Ap2a1 (AP-2 complex subunit alpha), Rattus norvegicus

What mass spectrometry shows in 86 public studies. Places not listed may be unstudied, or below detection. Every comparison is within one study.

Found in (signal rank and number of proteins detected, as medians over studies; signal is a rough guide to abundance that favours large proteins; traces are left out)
  medial prefrontal cortex	rank 67 of 4500 (1 study)
  neocortex	rank 91 of 3300 (1 study)
  hippocampus	rank 130 of 4200 (10 studies, middle half 110 to 190)
  neurointermediate lobe of pituitary	rank 180 of 7400 (2 studies, 120 to 240)
  oligodendrocyte precursor cells	rank 130 of 3400 (1 study)
  medial amygdala	rank 190 of 4500 (1 study)
  frontal cortex	rank 260 of 5800 (2 studies, 45 to 470)
  brain	rank 200 of 3300 (5 studies, 78 to 470)
  nucleus accumbens	rank 280 of 5900 (2 studies, 92 to 470)
  INS-1E cells	rank 310 of 6300 (2 studies, 190 to 420)
  cerebellum molecular layer	rank 300 of 5100 (1 study)
  cerebellar white matter	rank 350 of 4900 (1 study)
  cerebral cortex	rank 330 of 3900 (1 study)
  spinal dorsal horn	rank 240 of 1700 (1 study)
  spinal cord	rank 530 of 6700 (2 studies, 270 to 800)
  visual cortex	rank 290 of 1900 (1 study)
  spermatocytes	rank 450 of 4300 (1 study)
  Sertoli cells	rank 490 of 4400 (1 study)
  spermatids	rank 490 of 4200 (1 study)
  cortical neurons	rank 460 of 3300 (2 studies, 390 to 530)
  heart primordium	rank 720 of 7200 (1 study)
  primitive heart tube	rank 720 of 7100 (1 study)
  RCS cells	rank 540 of 3400 (1 study)
  R28 cells	rank 620 of 4200 (1 study)
  biotube graft	rank 400 of 1600 (1 study)
  thymus	rank 700 of 3800 (1 study)
  bone marrow mesenchymal stromal cells	rank 970 of 7300 (1 study)
  trigeminal ganglion	rank 850 of 4800 (1 study)
  right atrium	rank 940 of 5700 (1 study)
  INS-1 cells	rank 890 of 5000 (1 study)
  left atrium	rank 950 of 5600 (1 study)
  glomerulus	rank 1000 of 6200 (1 study)
  cultured neuronal cells	rank 1000 of 6300 (1 study)
  lung	rank 1100 of 7600 (2 studies, 1100 to 1200)
  astrocytes	rank 830 of 3700 (1 study)
  PC12 cells	rank 880 of 3700 (2 studies, 630 to 1100)
  prostate	rank 950 of 3900 (1 study)
  heart left ventricle	rank 940 of 3300 (4 studies, 580 to 1400)
  left ventricle	rank 1200 of 5400 (1 study)
  cochlea	rank 770 of 2000 (1 study)
  right ventricle	rank 1200 of 5300 (1 study)
  NR8383 cells	rank 1400 of 6000 (1 study)
  atrial cardiomyocytes	rank 1200 of 4400 (1 study)
  blood	rank 670 of 1400 (1 study)
  cardiomyocyte-neuron co-culture	rank 930 of 2500 (1 study)
  cardiomyocytes	rank 1200 of 4000 (3 studies, 760 to 1700)
  testis	rank 1300 of 4400 (2 studies, 1200 to 1500)
  heart	rank 1300 of 4300 (8 studies, middle half 1200 to 1500)
  kidney tubules	rank 1600 of 5900 (1 study)
  cardiac fibroblasts	rank 1100 of 2800 (1 study)
  kidney	rank 1700 of 6200 (4 studies, 1300 to 1800)
  skeletal muscle	rank 1700 of 3400 (1 study)
  submandibular gland	rank 2000 of 4700 (1 study)
  ovary	rank 1500 of 2400 (1 study)
  liver	rank 1800 of 3700 (7 studies, 150 to 1900)

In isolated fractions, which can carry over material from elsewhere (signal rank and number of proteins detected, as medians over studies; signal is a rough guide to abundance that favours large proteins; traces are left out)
  frontal cortex, synaptosomes	rank 42 of 6700 (1 study)
  brain, synaptic vesicles	rank 34 of 2300 (2 studies, 29 to 40)
  hippocampus, synaptoneurosomes	rank 120 of 3800 (1 study)
  hippocampus, synaptosomes	rank 90 of 2100 (1 study)
  INS-1E cells, nucleus	rank 200 of 9300 (1 study)
  striatum, membranes	rank 110 of 2400 (1 study)
  INS-1E cells, membranes	rank 480 of 9300 (1 study)
  L6 myoblasts, membranes	rank 400 of 6200 (1 study)
  INS-1E cells, cytoplasm	rank 480 of 6800 (1 study)
  liver, microsomes	rank 930 of 5400 (1 study)
  cultured neuronal cells, culture medium	rank 780 of 2900 (1 study)

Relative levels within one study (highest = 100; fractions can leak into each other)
  brain 100, testis 27, kidney 18, liver 11
  fractions of INS-1E cells: nucleus 100, cytoplasm 30, whole 26, membranes 24

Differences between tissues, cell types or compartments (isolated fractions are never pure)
  synaptic vesicle fraction vs synaptosome fraction [Rattus norvegicus brain]: 15x higher (n=3)
  brain vs liver [Rattus norvegicus]: 7.2x higher (n=3)
  defect callus with scaffold vs contralateral bone, diabetic rats, 21 days [femoral bone tissue of rats]: 1.5x lower (n=4)
  nucleus vs total lysate [Rattus norvegicus INS-1E cells]: 3.6x higher (n=3)
  tubules vs glomeruli, after ex vivo perifusion [Rattus norvegicus]: 2x lower (n=3)
  testis vs liver [Rattus norvegicus]: 2.1x higher (n=3)